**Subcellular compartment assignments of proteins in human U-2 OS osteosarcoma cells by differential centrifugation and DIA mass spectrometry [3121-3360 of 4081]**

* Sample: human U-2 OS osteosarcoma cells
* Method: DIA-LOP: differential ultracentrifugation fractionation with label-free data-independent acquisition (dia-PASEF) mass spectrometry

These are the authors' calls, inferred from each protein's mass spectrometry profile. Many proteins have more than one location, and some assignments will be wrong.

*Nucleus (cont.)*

| gene name | protein name | note |
| --- | --- | --- |
| NUFIP2 | FMR1-interacting protein NUFIP2 |  |
| NUMA1 | Nuclear mitotic apparatus protein 1 |  |
| NUP188 | Nucleoporin NUP188 |  |
| NUP214 | Nuclear pore complex protein Nup214 |  |
| NUP88 | Nuclear pore complex protein Nup88 |  |
| NUSAP1 | Nucleolar and spindle-associated protein 1 |  |
| NXF1 | Nuclear RNA export factor 1 |  |
| NYNRIN | Protein NYNRIN | UniProt's location: membrane |
| OARD1 | ADP-ribose glycohydrolase OARD1 |  |
| OAS3 | 2'-5'-oligoadenylate synthase 3 |  |
| OASL | 2'-5'-oligoadenylate synthase-like protein |  |
| OBI1 | ORC ubiquitin ligase 1 |  |
| OGT | UDP-N-acetylglucosamine--peptide N-acetylglucosaminyltransferase 110 kDa subunit |  |
| OPHN1 | Oligophrenin-1 | UniProt's location: postsynapse and presynapse |
| ORC4 | Origin recognition complex subunit 4 |  |
| OTUD4 | OTU domain-containing protein 4 |  |
| PABPN1 | Polyadenylate-binding protein 2 |  |
| PACS1 | Phosphofurin acidic cluster sorting protein 1 | UniProt's location: Golgi |
| PAFAH1B1 | Platelet-activating factor acetylhydrolase IB subunit beta |  |
| PAK1IP1 | p21-activated protein kinase-interacting protein 1 |  |
| PAN2 | PAN2-PAN3 deadenylation complex catalytic subunit PAN2 |  |
| PAPOLG | Poly(A) polymerase gamma |  |
| PARG | Poly(ADP-ribose) glycohydrolase |  |
| PARN | Poly(A)-specific ribonuclease PARN |  |
| PARP12 | Protein mono-ADP-ribosyltransferase PARP12 |  |
| PARP2 | Poly [ADP-ribose] polymerase 2 |  |
| PARP9 | Protein mono-ADP-ribosyltransferase PARP9 |  |
| PAXBP1 | PAX3- and PAX7-binding protein 1 |  |
| PCBP3 | Poly(rC)-binding protein 3 | UniProt's location: cytoplasm |
| PCBP4 | Poly(rC)-binding protein 4 | UniProt's location: cytoplasm |
| PCF11 | Pre-mRNA cleavage complex 2 protein Pcf11 |  |
| PCGF5 | Polycomb group RING finger protein 5 |  |
| PCIF1 | mRNA (2'-O-methyladenosine-N(6)-)-methyltransferase |  |
| PCLAF | PCNA-associated factor |  |
| PDAP1 | 28 kDa heat- and acid-stable phosphoprotein |  |
| PDCD11 | Protein RRP5 homolog |  |
| PDE4DIP | Myomegalin | UniProt's location: Golgi and cytoplasm |
| PDLIM5 | PDZ and LIM domain protein 5 | UniProt's location: postsynaptic density and presynapse |
| PDLIM7 | PDZ and LIM domain protein 7 | UniProt's location: cytoplasm and cytoskeleton |
| PDRG1 | p53 and DNA damage-regulated protein 1 | UniProt's location: cytoplasm |
| PDS5A | Sister chromatid cohesion protein PDS5 homolog A |  |
| PEAK1 | Inactive tyrosine-protein kinase PEAK1 | UniProt's location: cytoplasm and cytoskeleton |
| PELP1 | Proline-, glutamic acid- and leucine-rich protein 1 |  |
| PES1 | Pescadillo homolog |  |
| PFKFB3 | 6-phosphofructo-2-kinase/fructose-2,6-bisphosphatase 3 |  |
| PHF23 | PHD finger protein 23 |  |
| PHF5A | PHD finger-like domain-containing protein 5A |  |
| PHF6 | PHD finger protein 6 |  |
| PHF8 | Histone lysine demethylase PHF8 |  |
| PHLDB1 | Pleckstrin homology-like domain family B member 1 |  |
| PHRF1 | PHD and RING finger domain-containing protein 1 |  |
| PHYKPL | 5-phosphohydroxy-L-lysine phospho-lyase | UniProt's location: mitochondrion |
| PIH1D1 | PIH1 domain-containing protein 1 |  |
| PIK3C3 | Phosphatidylinositol 3-kinase catalytic subunit type 3 | UniProt's location: midbody and late endosome |
| PIK3R1 | Phosphatidylinositol 3-kinase regulatory subunit alpha |  |
| PIK3R2 | Phosphatidylinositol 3-kinase regulatory subunit beta |  |
| PIK3R4 | Phosphoinositide 3-kinase regulatory subunit 4 | UniProt's location: late endosome and cytoplasmic vesicle |
| PIKFYVE | 1-phosphatidylinositol 3-phosphate 5-kinase | UniProt's location: endosome membrane and early endosome membrane |
| PIMREG | Protein PIMREG |  |
| PINX1 | PIN2/TERF1-interacting telomerase inhibitor 1 |  |
| PLEKHJ1 | Pleckstrin homology domain-containing family J member 1 |  |
| PLK1 | Serine/threonine-protein kinase PLK1 |  |
| PLRG1 | Pleiotropic regulator 1 |  |
| PMF1 | Polyamine-modulated factor 1 |  |
| PMS1 | PMS1 protein homolog 1 |  |
| PMS2 | Mismatch repair endonuclease PMS2 |  |
| PNKP | Bifunctional polynucleotide phosphatase/kinase |  |
| PNN | Pinin |  |
| PNO1 | RNA-binding protein PNO1 |  |
| POC1A | POC1 centriolar protein homolog A | UniProt's location: cytoplasm and cytoskeleton |
| POLB | DNA polymerase beta |  |
| POLD4 | DNA polymerase delta subunit 4 |  |
| POLDIP3 | Polymerase delta-interacting protein 3 |  |
| POLH | DNA polymerase eta |  |
| POLL | DNA polymerase lambda |  |
| POLM | DNA-directed DNA/RNA polymerase mu |  |
| POLR1A | DNA-directed RNA polymerase I subunit RPA1 |  |
| POLR1B | DNA-directed RNA polymerase I subunit RPA2 |  |
| POLR1C | DNA-directed RNA polymerases I and III subunit RPAC1 |  |
| POLR1E | DNA-directed RNA polymerase I subunit RPA49 |  |
| POLR1F | DNA-directed RNA polymerase I subunit RPA43 |  |
| POLR1G | DNA-directed RNA polymerase I subunit RPA34 |  |
| POLR2A | DNA-directed RNA polymerase II subunit RPB1 |  |
| POLR2E | DNA-directed RNA polymerases I, II, and III subunit RPABC1 |  |
| POLR3D | DNA-directed RNA polymerase III subunit RPC4 |  |
| POP1 | Ribonucleases P/MRP protein subunit POP1 |  |
| POP4 | Ribonuclease P protein subunit p29 |  |
| POP7 | Ribonuclease P protein subunit p20 |  |
| POU6F2 | POU domain, class 6, transcription factor 2 |  |
| PPAN | Suppressor of SWI4 1 homolog |  |
| PPFIA1 | Liprin-alpha-1 | UniProt's location: cytoplasm and cell cortex |
| PPFIBP1 | Liprin-beta-1 | UniProt's location: cytoplasm and cell cortex |
| PPHLN1 | Periphilin-1 |  |
| PPIE | Peptidyl-prolyl cis-trans isomerase E |  |
| PPIG | Peptidyl-prolyl cis-trans isomerase G |  |
| PPIL2 | RING-type E3 ubiquitin-protein ligase PPIL2 |  |
| PPIL4 | Peptidyl-prolyl cis-trans isomerase-like 4 |  |
| PPIP5K2 | Inositol hexakisphosphate and diphosphoinositol-pentakisphosphate kinase 2 | UniProt's location: cytoplasm and cytosol |
| PPP1R10 | Serine/threonine-protein phosphatase 1 regulatory subunit 10 |  |
| PPP1R13B | Apoptosis-stimulating of p53 protein 1 |  |
| PPP1R13L | RelA-associated inhibitor |  |
| PPP1R21 | Protein phosphatase 1 regulatory subunit 21 | UniProt's location: early endosome |
| PPP1R35 | Protein phosphatase 1 regulatory subunit 35 | UniProt's location: cytoplasm and cytoskeleton |
| PPP1R8 | Nuclear inhibitor of protein phosphatase 1 |  |
| PPWD1 | Peptidylprolyl isomerase domain and WD repeat-containing protein 1 |  |
| PQBP1 | Polyglutamine-binding protein 1 |  |
| PRAG1 | Inactive tyrosine-protein kinase PRAG1 |  |
| PRC1 | Protein regulator of cytokinesis 1 |  |
| PRCC | Proline-rich protein PRCC |  |
| PRKD2 | Serine/threonine-protein kinase D2 |  |
| PRKDC | DNA-dependent protein kinase catalytic subunit |  |
| PRKRA | Interferon-inducible double-stranded RNA-dependent protein kinase activator A | UniProt's location: cytoplasm and perinuclear region |
| PRKRIP1 | PRKR-interacting protein 1 |  |
| PROSER1 | Proline and serine-rich protein 1 |  |
| PRP4K | Serine/threonine-protein kinase PRP4 homolog |  |
| PRPF18 | Pre-mRNA-splicing factor 18 |  |
| PRPF19 | Pre-mRNA-processing factor 19 |  |
| PRPF3 | U4/U6 small nuclear ribonucleoprotein Prp3 |  |
| PRPF31 | U4/U6 small nuclear ribonucleoprotein Prp31 |  |
| PRPF38A | Pre-mRNA-splicing factor 38A |  |
| PRPF38B | Pre-mRNA-splicing factor 38B |  |
| PRPF4 | U4/U6 small nuclear ribonucleoprotein Prp4 |  |
| PRPF40A | Pre-mRNA-processing factor 40 homolog A |  |
| PRPF40B | Pre-mRNA-processing factor 40 homolog B |  |
| PRPF6 | Pre-mRNA-processing factor 6 |  |
| PRPF8 | Pre-mRNA-processing-splicing factor 8 |  |
| PRR14 | Proline-rich protein 14 |  |
| PRR14L | Protein PRR14L |  |
| PRR36 | Proline-rich protein 36 |  |
| PRRC2A | Protein PRRC2A |  |
| PRRC2B | Protein PRRC2B |  |
| PRRC2C | Protein PRRC2C | UniProt's location: cytoplasm and stress granule |
| PSPC1 | Paraspeckle component 1 |  |
| PSRC1 | Proline/serine-rich coiled-coil protein 1 | UniProt's location: cytoplasm and cytoskeleton |
| PTBP1 | Polypyrimidine tract-binding protein 1 |  |
| PTBP2 | Polypyrimidine tract-binding protein 2 |  |
| PTBP3 | Polypyrimidine tract-binding protein 3 |  |
| PTPN14 | Tyrosine-protein phosphatase non-receptor type 14 |  |
| PTPN21 | Tyrosine-protein phosphatase non-receptor type 21 | UniProt's location: cytoplasm and cytoskeleton |
| PUF60 | Poly(U)-binding-splicing factor PUF60 |  |
| PUM1 | Pumilio homolog 1 | UniProt's location: cytoplasm and p-body |
| PUM2 | Pumilio homolog 2 | UniProt's location: cytoplasm and cytoplasmic granule |
| PURA | Transcriptional activator protein Pur-alpha |  |
| PURB | Transcriptional regulator protein Pur-beta |  |
| PWP1 | Periodic tryptophan protein 1 homolog |  |
| PWP2 | Periodic tryptophan protein 2 homolog |  |
| PXK | PX domain-containing protein kinase-like protein | UniProt's location: cytoplasm and cell membrane |
| PYGO2 | Pygopus homolog 2 |  |
| QKI | KH domain-containing RNA-binding protein QKI |  |
| R3HDM1 | R3H domain-containing protein 1 |  |
| R3HDM4 | R3H domain-containing protein 4 |  |
| RAB3IL1 | Guanine nucleotide exchange factor for Rab-3A |  |
| RACGAP1 | Rac GTPase-activating protein 1 |  |
| RAD17 | Cell cycle checkpoint protein RAD17 |  |
| RAD51AP1 | RAD51-associated protein 1 |  |
| RAD51C | DNA repair protein RAD51 homolog 3 |  |
| RAD54B | DNA repair and recombination protein RAD54B |  |
| RAD54L | DNA repair and recombination protein RAD54-like |  |
| RADX | RPA-related protein RADX |  |
| RAE1 | mRNA export factor RAE1 |  |
| RAF1 | RAF proto-oncogene serine/threonine-protein kinase |  |
| RALGAPA2 | Ral GTPase-activating protein subunit alpha-2 | UniProt's location: cytoplasm |
| RALGAPB | Ral GTPase-activating protein subunit beta |  |
| RASA4 | Ras GTPase-activating protein 4 | UniProt's location: cytoplasm and cytosol |
| RASAL2 | Ras GTPase-activating protein nGAP |  |
| RAVER1 | Ribonucleoprotein PTB-binding 1 |  |
| RAVER2 | Ribonucleoprotein PTB-binding 2 |  |
| RB1 | Retinoblastoma-associated protein |  |
| RBBP5 | Retinoblastoma-binding protein 5 |  |
| RBBP6 | E3 ubiquitin-protein ligase RBBP6 |  |
| RBFOX2 | RNA binding protein fox-1 homolog 2 |  |
| RBL1 | Retinoblastoma-like protein 1 |  |
| RBM10 | RNA-binding protein 10 |  |
| RBM12B | RNA-binding protein 12B |  |
| RBM15 | RNA-binding protein 15 |  |
| RBM15B | Putative RNA-binding protein 15B |  |
| RBM17 | Splicing factor 45 |  |
| RBM19 | Probable RNA-binding protein 19 |  |
| RBM22 | Pre-mRNA-splicing factor RBM22 |  |
| RBM23 | Probable RNA-binding protein 23 |  |
| RBM24 | RNA-binding protein 24 |  |
| RBM25 | RNA-binding protein 25 |  |
| RBM26 | RNA-binding protein 26 |  |
| RBM27 | RNA-binding protein 27 |  |
| RBM28 | RNA-binding protein 28 |  |
| RBM3 | RNA-binding protein 3 |  |
| RBM33 | RNA-binding protein 33 |  |
| RBM34 | RNA-binding protein 34 |  |
| RBM39 | RNA-binding protein 39 |  |
| RBM4 | RNA-binding protein 4 |  |
| RBM42 | RNA-binding protein 42 |  |
| RBM4B | RNA-binding protein 4B |  |
| RBM5 | RNA-binding protein 5 |  |
| RBM6 | RNA-binding protein 6 |  |
| RBM7 | RNA-binding protein 7 |  |
| RBMS1 | RNA-binding motif, single-stranded-interacting protein 1 |  |
| RBMS2 | RNA-binding motif, single-stranded-interacting protein 2 |  |
| RBMS3 | RNA-binding motif, single-stranded-interacting protein 3 | UniProt's location: cytoplasm |
| RC3H1 | Roquin-1 | UniProt's location: cytoplasm and p-body |
| RC3H2 | Roquin-2 | UniProt's location: cytoplasm and p-body |
| RCC2 | Protein RCC2 |  |
| RCL1 | RNA 3'-terminal phosphate cyclase-like protein |  |
| RECQL | ATP-dependent DNA helicase Q1 |  |
| RECQL4 | ATP-dependent DNA helicase Q4 |  |
| RECQL5 | ATP-dependent DNA helicase Q5 |  |
| RERE | Arginine-glutamic acid dipeptide repeats protein |  |
| RFC2 | Replication factor C subunit 2 |  |
| RFC3 | Replication factor C subunit 3 |  |
| RFC4 | Replication factor C subunit 4 |  |
| RFC5 | Replication factor C subunit 5 |  |
| RICTOR | Rapamycin-insensitive companion of mTOR | UniProt's location: cell membrane and endoplasmic reticulum |
| RIN3 | Ras and Rab interactor 3 | UniProt's location: cytoplasm and cytoplasmic vesicle |
| RIOK2 | Serine/threonine-protein kinase RIO2 | UniProt's location: cytoplasm |
| RIOX1 | Ribosomal oxygenase 1 |  |
| RIOX2 | Ribosomal oxygenase 2 |  |
| RNASEL | 2-5A-dependent ribonuclease | UniProt's location: cytoplasm and mitochondrion |
| RNF10 | E3 ubiquitin-protein ligase RNF10 |  |
| RNF169 | E3 ubiquitin-protein ligase RNF169 |  |
| RNF20 | E3 ubiquitin-protein ligase BRE1A |  |
| RNF213 | E3 ubiquitin-protein ligase RNF213 | UniProt's location: cytoplasm and cytosol |
| RNF214 | RING finger protein 214 |  |
| RNF25 | E3 ubiquitin-protein ligase RNF25 | UniProt's location: cytoplasm |
| RNF40 | E3 ubiquitin-protein ligase BRE1B |  |
| RNF41 | E3 ubiquitin-protein ligase NRDP1 |  |
| RNGTT | mRNA-capping enzyme |  |
| RNPS1 | RNA-binding protein with serine-rich domain 1 |  |
| ROBO2 | Roundabout homolog 2 | UniProt's location: membrane |
| RPF2 | Ribosome production factor 2 homolog |  |
| RPL7L1 | Ribosomal protein uL30-like |  |
| RPP25L | Ribonuclease P protein subunit p25-like protein |  |
| RPP30 | Ribonuclease P protein subunit p30 |  |
| RPP38 | Ribonuclease P protein subunit p38 |  |
| RPP40 | Ribonuclease P protein subunit p40 |  |
| RPRD2 | Regulation of nuclear pre-mRNA domain-containing protein 2 |  |
| RPS19BP1 | Active regulator of SIRT1 |  |
| RPS24 | Small ribosomal subunit protein eS24 |  |
| RPS26 | Small ribosomal subunit protein eS26 | UniProt's location: cytoplasm and cytosol |
| RPS27L | Ribosomal protein eS27-like |  |
| RPS4X | Small ribosomal subunit protein eS4, X isoform |  |
| RPS6KA4 | Ribosomal protein S6 kinase alpha-4 |  |